## LOC100779947 5-methyltetrahydropteroyltriglutamate--homocysteine S-methyltransferase in Glycine max

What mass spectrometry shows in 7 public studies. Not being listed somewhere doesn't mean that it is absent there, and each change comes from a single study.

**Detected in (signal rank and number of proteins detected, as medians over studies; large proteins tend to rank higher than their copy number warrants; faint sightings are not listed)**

* tofu [no. 140 of 1300 (1 study)]
* radicle [no. 210 of 3100 (1 study)]
* miso (microbial community with Glycine max) [no. 130 of 1200 (1 study)]
* alternative protein food [no. 350 of 4300 (1 study)]
* seed [no. 320 of 3500 (1 study)]
* root [no. 580 of 5500 (1 study)]
* leaf [no. 640 of 4000 (2 studies, 550 to 730)]
* tempeh (microbial community with Glycine max) [no. 360 of 1100 (1 study)]